Title: rsbU, Phosphoserine phosphatase RsbU in Bacillus subtilis [P40399]

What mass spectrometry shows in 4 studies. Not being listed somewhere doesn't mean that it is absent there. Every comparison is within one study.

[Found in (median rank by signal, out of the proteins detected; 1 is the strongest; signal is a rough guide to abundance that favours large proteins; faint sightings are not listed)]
• pellicle biofilm	rank 1100 of 2500 (1 study)
• cultured cells	rank 1000 of 1700 (3 studies, 960 to 1200)

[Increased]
• 3% ethanol (60 min) vs untreated — Bacillus subtilis PY79 wild-type cells — 1.6x (n=3)
• 3% ethanol (60 min) vs untreated, in stressosome deletion strain — Bacillus subtilis PY79 cells with clean deletion of rsbRA-rsbS and all other stressosome components — 2.1x (n=3)
• 30 min at 54 °C vs before heat shock, ymcA deletion — Bacillus subtilis cultures grown in LB medium at 37 °C — 1.8x (n=3)
• 60 min at 54 °C vs before heat shock, ymcA deletion — Bacillus subtilis cultures grown in LB medium at 37 °C — 1.9x (n=3)